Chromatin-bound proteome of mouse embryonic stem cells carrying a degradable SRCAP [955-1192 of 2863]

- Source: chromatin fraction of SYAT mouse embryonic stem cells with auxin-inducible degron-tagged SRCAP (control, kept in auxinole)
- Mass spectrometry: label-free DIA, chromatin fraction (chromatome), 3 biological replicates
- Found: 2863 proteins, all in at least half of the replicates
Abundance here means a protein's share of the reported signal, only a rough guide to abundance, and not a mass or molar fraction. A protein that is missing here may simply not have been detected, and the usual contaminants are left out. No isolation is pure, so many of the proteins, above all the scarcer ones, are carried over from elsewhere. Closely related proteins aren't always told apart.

| Rank | Gene name | Abundance (ppm) | Found in | Usual location |
| --- | --- | --- | --- | --- |
| 955 | Znf516 | 40 | 3/3 | nucleus |
| 956 | Smarce1 | 40 | 3/3 | nucleus |
| 957 | Eif2d | 40 | 3/3 | cytoplasm |
| 958 | Prc1 | 40 | 3/3 | nucleus and cytoplasm |
| 959 | Hjurp | 40 | 3/3 | nucleus and nucleolus |
| 960 | Pym1 | 40 | 3/3 | cytoplasm and nucleus |
| 961 | Afg2a | 40 | 3/3 | cytoplasm and mitochondrion |
| 962 | Chd8 | 39 | 3/3 | nucleus |
| 963 | Kdm6b | 39 | 3/3 | nucleus |
| 964 | Lig1 | 39 | 3/3 | nucleus |
| 965 | Gpkow | 39 | 3/3 | nucleus |
| 966 | Znf48 | 39 | 3/3 | nucleus |
| 967 | Bbx | 39 | 3/3 | nucleus |
| 968 | Derpc | 39 | 3/3 | nucleus |
| 969 | Rreb1 | 39 | 3/3 | nucleus |
| 970 | Pcnt | 39 | 3/3 | cytoplasm and cytoskeleton |
| 971 | Spty2d1 | 39 | 3/3 | nucleus and nucleolus |
| 972 | Smndc1 | 39 | 3/3 | nucleus and cajal body |
| 973 | Bclaf3 | 39 | 3/3 | mitochondrion |
| 974 | Ttf2 | 39 | 3/3 | cytoplasm and nucleus |
| 975 | Ddb1 | 38 | 3/3 | cytoplasm and nucleus |
| 976 | Cstf1 | 38 | 3/3 | nucleus |
| 977 | Prpf38a | 38 | 3/3 | nucleus |
| 978 | Yeats4 | 38 | 3/3 | nucleus |
| 979 | Thoc5 | 38 | 3/3 | nucleus and cytoplasm |
| 980 | Rere | 38 | 3/3 | nucleus and pml body |
| 981 | Ell | 38 | 3/3 | nucleus and cajal body |
| 982 | Esrrb | 38 | 3/3 | nucleus and cytoplasm |
| 983 | Dcakd | 38 | 3/3 |  |
| 984 | Znf423 | 38 | 3/3 | nucleus |
| 985 | Zmym5 | 38 | 3/3 | nucleus |
| 986 | Irf2bp1 | 38 | 3/3 | nucleus |
| 987 | Scaf8 | 38 | 3/3 | nucleus |
| 988 | Rbpj | 37 | 3/3 | nucleus and cytoplasm |
| 989 | Mta3 | 37 | 3/3 | nucleus and cytoplasm |
| 990 | Phf8 | 37 | 3/3 | nucleus and nucleolus |
| 991 | Impact | 37 | 3/3 | cytoplasm |
| 992 | Ubap2 | 37 | 3/3 | nucleus and chromosome |
| 993 | Eed | 37 | 3/3 | nucleus and chromosome |
| 994 | Strbp | 37 | 3/3 | cytoplasm and cytoskeleton |
| 995 | Psmd2 | 37 | 3/3 |  |
| 996 | Tfap2c | 37 | 3/3 | nucleus |
| 997 | Cntrob | 37 | 3/3 | cytoplasm and cytoskeleton |
| 998 | Flna | 36 | 3/3 | cytoplasm and cell cortex |
| 999 | Zmat3 | 36 | 3/3 | nucleus and nucleolus |
| 1000 | Casz1 | 36 | 3/3 | nucleus |
| 1001 | Klf5 | 36 | 3/3 | nucleus |
| 1002 | Mcph1 | 36 | 3/3 | cytoplasm and cytoskeleton |
| 1003 | Dnajc2 | 36 | 3/3 | nucleus and cytoplasm |
| 1004 | Paf1 | 36 | 3/3 | nucleus |
| 1005 | Afdn | 36 | 3/3 | cell junction and adherens junction |
| 1006 | Dimt1 | 36 | 3/3 | nucleus and nucleoplasm |
| 1007 | Shroom2 | 36 | 3/3 | apical cell membrane and cell junction |
| 1008 | Rfx1 | 36 | 3/3 | nucleus |
| 1009 | Morf4l1 | 36 | 3/3 | nucleus |
| 1010 | Peg3 | 36 | 3/3 | nucleus and cytoplasm |
| 1011 | Pwwp3a | 36 | 3/3 | nucleus |
| 1012 | Rpa1 | 36 | 3/3 | nucleus and pml body |
| 1013 | Nup62 | 36 | 3/3 | nucleus and nuclear pore complex |
| 1014 | Hic2 | 36 | 3/3 | nucleus |
| 1015 | Hdac1 | 36 | 3/3 | nucleus |
| 1016 | C1d | 36 | 3/3 | nucleus and cytoplasm |
| 1017 | Terf2 | 36 | 3/3 | nucleus and chromosome |
| 1018 | Adar | 35 | 3/3 | cytoplasm and nucleus |
| 1019 | Mideas | 35 | 3/3 |  |
| 1020 | Rps6ka1 | 35 | 3/3 | nucleus and cytoplasm |
| 1021 | Rps28 | 35 | 3/3 | cytoplasm and cytosol |
| 1022 | Myh10 | 35 | 3/3 | cell projection and lamellipodium |
| 1023 | Tasor2 | 35 | 3/3 |  |
| 1024 | Ctnnd1 | 35 | 3/3 | cell junction and adherens junction |
| 1025 | Peg10 | 35 | 3/3 | extracellular vesicle membrane and cytoplasm |
| 1026 | Atad3a | 35 | 3/3 | mitochondrion |
| 1027 | Ktn1 | 35 | 3/3 | endoplasmic reticulum |
| 1028 | Msi2 | 35 | 3/3 | cytoplasm |
| 1029 | Ctnna1 | 35 | 3/3 | cytoplasm and cytoskeleton |
| 1030 | Skt | 35 | 3/3 | cytoplasm and cytoskeleton |
| 1031 | Ints1 | 35 | 3/3 | nucleus |
| 1032 | Sptan1 | 35 | 3/3 | cytoplasm and cytoskeleton |
| 1033 | Tra2a | 35 | 3/3 | nucleus |
| 1034 | Nup210 | 35 | 3/3 | nucleus and nuclear pore complex |
| 1035 | Las1l | 34 | 3/3 | nucleus and nucleolus |
| 1036 | Zc3h10 | 34 | 3/3 | nucleus |
| 1037 | Nsd3 | 34 | 3/3 | nucleus and chromosome |
| 1038 | Ssr1 | 34 | 3/3 | endoplasmic reticulum |
| 1039 | Bag3 | 34 | 3/3 | nucleus and cytoplasm |
| 1040 | Dnaja2 | 34 | 3/3 | membrane |
| 1041 | Hmgcs1 | 34 | 2/3 | cytoplasm |
| 1042 | Yju2 | 34 | 3/3 | nucleus |
| 1043 | Cdc40 | 34 | 3/3 | nucleus |
| 1044 | Eif3c | 34 | 3/3 | cytoplasm |
| 1045 | Taf8 | 34 | 3/3 | nucleus and cytoplasm |
| 1046 | Dmap1 | 34 | 3/3 | nucleus and cytoplasm |
| 1047 | Ppp1cb | 34 | 3/3 | cytoplasm and nucleus |
| 1048 | Ccdc47 | 34 | 3/3 | endoplasmic reticulum and rough endoplasmic reticulum membrane |
| 1049 | Pcbp1 | 33 | 3/3 | nucleus and cytoplasm |
| 1050 | Espl1 | 33 | 3/3 | cytoplasm and nucleus |
| 1051 | Ect2 | 33 | 3/3 | nucleus and cytoplasm |
| 1052 | Kdm4c | 33 | 3/3 | nucleus |
| 1053 | Csrp2 | 33 | 3/3 | nucleus |
| 1054 | Fam76a | 33 | 3/3 |  |
| 1055 | Ttf1 | 33 | 3/3 | nucleus and nucleolus |
| 1056 | Eif3h | 33 | 3/3 | cytoplasm |
| 1057 | Uaca | 33 | 3/3 | nucleus and cytoplasm |
| 1058 | Ythdf2 | 33 | 3/3 | cytoplasm and cytosol |
| 1059 | Noc4l | 33 | 3/3 | nucleus and nucleolus |
| 1060 | Snrpb2 | 33 | 3/3 | nucleus |
| 1061 | Ppp2r1a | 33 | 3/3 | cytoplasm and nucleus |
| 1062 | Smc6 | 33 | 3/3 | nucleus and chromosome |
| 1063 | Nup42 | 33 | 3/3 | nucleus and nuclear pore complex |
| 1064 | Msh2 | 33 | 3/3 | nucleus and chromosome |
| 1065 | Akap8 | 33 | 3/3 | nucleus and nucleolus |
| 1066 | Mcm4 | 33 | 3/3 | nucleus and chromosome |
| 1067 | Ddx49 | 32 | 3/3 | nucleus and nucleolus |
| 1068 | Ppp1cc | 32 | 3/3 | cytoplasm and nucleus |
| 1069 | Kdm3b | 32 | 3/3 | nucleus |
| 1070 | Pcbp2 | 32 | 3/3 | nucleus and cytoplasm |
| 1071 | Hira | 32 | 3/3 | nucleus and pml body |
| 1072 | Sqstm1 | 32 | 2/3 | cytoplasmic vesicle and autophagosome |
| 1073 | Casp8ap2 | 32 | 3/3 | cytoplasm and nucleus |
| 1074 | Rps26 | 32 | 3/3 | cytoplasm and cytosol |
| 1075 | Brca1 | 32 | 3/3 | nucleus and chromosome |
| 1076 | Kdm3a | 32 | 3/3 | cytoplasm and nucleus |
| 1077 | Kmt2c | 32 | 3/3 | nucleus |
| 1078 | Taf1b | 31 | 3/3 | nucleus and nucleolus |
| 1079 | Ice1 | 31 | 3/3 | nucleus and cajal body |
| 1080 | Utp25 | 31 | 3/3 | nucleus and nucleolus |
| 1081 | Gm17067 | 31 | 3/3 |  |
| 1082 | Nsd2 | 31 | 3/3 | nucleus and chromosome |
| 1083 | Srpk1 | 31 | 3/3 | cytoplasm and nucleus |
| 1084 | Kmt5c | 31 | 3/3 | nucleus and chromosome |
| 1085 | Enah | 31 | 3/3 | cytoplasm and cytoskeleton |
| 1086 | Rbm33 | 31 | 3/3 | nucleus and cytoplasm |
| 1087 | Mtap | 31 | 3/3 | cytoplasm and nucleus |
| 1088 | Arid4a | 31 | 3/3 | nucleus |
| 1089 | Gtf3c3 | 31 | 3/3 |  |
| 1090 | Znf280d | 31 | 3/3 | nucleus |
| 1091 | Nap1l4 | 31 | 3/3 | nucleus and cytoplasm |
| 1092 | Clasp1 | 31 | 3/3 | cytoplasm and cytoskeleton |
| 1093 | Ddx1 | 31 | 3/3 | nucleus and cytoplasm |
| 1094 | Ccdc12 | 31 | 3/3 |  |
| 1095 | Psrc1 | 31 | 3/3 | cytoplasm and cytoskeleton |
| 1096 | Prdm5 | 31 | 3/3 | nucleus |
| 1097 | Maz | 31 | 3/3 | nucleus |
| 1098 | Flnb | 30 | 3/3 | cytoplasm and cell cortex |
| 1099 | Daxx | 30 | 3/3 | cytoplasm and nucleus |
| 1100 | Drg1 | 30 | 3/3 | nucleus and cytoplasm |
| 1101 | Nepro | 30 | 3/3 | nucleus and nucleolus |
| 1102 | Cltc | 30 | 3/3 | cytoplasmic vesicle membrane and membrane |
| 1103 | Mrps10 | 30 | 3/3 | mitochondrion |
| 1104 | Med1 | 30 | 3/3 | nucleus |
| 1105 | Sgo1 | 30 | 3/3 | nucleus and chromosome |
| 1106 | Usp10 | 30 | 3/3 | cytoplasm and nucleus |
| 1107 | Fnbp4 | 30 | 3/3 |  |
| 1108 | Tpm3 | 30 | 3/3 | cytoplasm and cytoskeleton |
| 1109 | Chlsn | 30 | 3/3 | secreted |
| 1110 | Atxn2 | 30 | 3/3 | cytoplasm |
| 1111 | Znf496 | 29 | 3/3 | nucleus |
| 1112 | Lsm14b | 29 | 3/3 | cytoplasm and cytoplasmic ribonucleoprotein granule |
| 1113 | Senp3 | 29 | 3/3 | nucleus and nucleolus |
| 1114 | Ncor1 | 29 | 3/3 | nucleus |
| 1115 | Pabpc4 | 29 | 3/3 |  |
| 1116 | Mrpl45 | 29 | 2/3 | mitochondrion |
| 1117 | Arhgap11a | 29 | 3/3 | nucleus |
| 1118 | Pwwp2a | 29 | 3/3 | nucleus |
| 1119 | Znf518a | 29 | 3/3 | nucleus |
| 1120 | Maff | 29 | 3/3 | nucleus |
| 1121 | Upf3b | 29 | 3/3 |  |
| 1122 | Pkm | 29 | 3/3 | cytoplasm and nucleus |
| 1123 | Mcm7 | 29 | 3/3 | nucleus and chromosome |
| 1124 | Rbfox2 | 29 | 3/3 | nucleus and cytoplasm |
| 1125 | Taf6 | 29 | 3/3 | nucleus |
| 1126 | Ubap2l | 29 | 3/3 | nucleus and chromosome |
| 1127 | Ccnb2 | 29 | 3/3 |  |
| 1128 | Slc25a4 | 29 | 3/3 | mitochondrion and membrane |
| 1129 | Polr1a | 28 | 3/3 | nucleus and nucleolus |
| 1130 | Larp4 | 28 | 3/3 | cytoplasm and stress granule |
| 1131 | Prdx1 | 28 | 3/3 | cytoplasm |
| 1132 | rp9 | 28 | 3/3 | nucleus |
| 1133 | Cep131 | 28 | 3/3 | cytoplasm and cytoskeleton |
| 1134 | Wdr12 | 28 | 3/3 | nucleus and nucleolus |
| 1135 | Gas2l3 | 28 | 3/3 | cytoplasm and cytoskeleton |
| 1136 | Steep1 | 28 | 3/3 | cytoplasm and endoplasmic reticulum |
| 1137 | Flywch1 | 28 | 3/3 | nucleus and chromosome |
| 1138 | Mepce | 28 | 3/3 | nucleus |
| 1139 | Dus3l | 28 | 3/3 |  |
| 1140 | Phf20 | 28 | 3/3 | nucleus |
| 1141 | Scrib | 28 | 3/3 | cell membrane and cell junction |
| 1142 | Snrnp40 | 28 | 3/3 | nucleus |
| 1143 | Nup85 | 28 | 3/3 | nucleus and nuclear pore complex |
| 1144 | Nsun5 | 28 | 3/3 | nucleus and nucleolus |
| 1145 | Hdlbp | 28 | 3/3 | cytoplasm and nucleus |
| 1146 | Arid3b | 28 | 3/3 | nucleus |
| 1147 | Fancm | 27 | 3/3 | nucleus |
| 1148 | Zfp512b | 27 | 3/3 |  |
| 1149 | Sox2 | 27 | 3/3 | nucleus and cytoplasm |
| 1150 | Tmem214 | 27 | 3/3 | endoplasmic reticulum |
| 1151 | Sp2 | 27 | 3/3 | nucleus |
| 1152 | Gtf3c5 | 27 | 3/3 | nucleus |
| 1153 | Znf865 | 27 | 3/3 | nucleus |
| 1154 | Dhx36 | 27 | 3/3 | nucleus and cytoplasm |
| 1155 | Epc1 | 27 | 3/3 | nucleus and cytoplasm |
| 1156 | Cenpv | 27 | 3/3 | chromosome and centromere |
| 1157 | Ccdc71 | 27 | 3/3 |  |
| 1158 | Senp1 | 27 | 3/3 | nucleus and cytoplasm |
| 1159 | Jade3 | 27 | 3/3 |  |
| 1160 | Nup160 | 27 | 3/3 | nucleus and nuclear pore complex |
| 1161 | Bap1 | 27 | 3/3 | cytoplasm and nucleus |
| 1162 | Ccnt1 | 27 | 3/3 | nucleus |
| 1163 | Med26 | 27 | 3/3 | nucleus |
| 1164 | Rhot1 | 27 | 3/3 | mitochondrion |
| 1165 | Virma | 27 | 3/3 | nucleus and nucleoplasm |
| 1166 | Kansl1 | 27 | 3/3 | nucleus and chromosome |
| 1167 | Kat7 | 27 | 3/3 | nucleus and chromosome |
| 1168 | Cdc23 | 27 | 3/3 |  |
| 1169 | Nudc | 27 | 2/3 | cytoplasm and cytoskeleton |
| 1170 | Smarca1 | 27 | 3/3 | nucleus |
| 1171 | Dnajb6 | 27 | 3/3 | cytoplasm and perinuclear region |
| 1172 | Clspn | 27 | 3/3 | nucleus |
| 1173 | Med25 | 27 | 3/3 | nucleus |
| 1174 | Stag2 | 27 | 3/3 | nucleus and chromosome |
| 1175 | Nedd8 | 27 | 3/3 | nucleus |
| 1176 | Pcnp | 26 | 2/3 | nucleus |
| 1177 | Rbm4 | 26 | 3/3 | nucleus and nucleolus |
| 1178 | Mcm6 | 26 | 3/3 | nucleus and chromosome |
| 1179 | Eif2s3x | 26 | 3/3 | cytoplasm and cytosol |
| 1180 | Spout1 | 26 | 3/3 | cytoplasm and cytoskeleton |
| 1181 | Nnt | 26 | 3/3 | mitochondrion |
| 1182 | Sf3b5 | 26 | 3/3 | nucleus |
| 1183 | Nup88 | 26 | 3/3 | nucleus and nuclear pore complex |
| 1184 | Pdlim7 | 26 | 3/3 | cytoplasm and cytoskeleton |
| 1185 | Bub3 | 26 | 3/3 | nucleus and chromosome |
| 1186 | Atp5f1b | 26 | 3/3 | mitochondrion |
| 1187 | Hmga2 | 26 | 3/3 | nucleus |
| 1188 | Ncapd2 | 26 | 3/3 | nucleus and cytoplasm |
| 1189 | Rcor1 | 26 | 3/3 | nucleus |
| 1190 | Ints7 | 26 | 3/3 | nucleus and chromosome |
| 1191 | Bcl7c | 26 | 3/3 |  |
| 1192 | Topors | 26 | 3/3 | nucleus and pml body |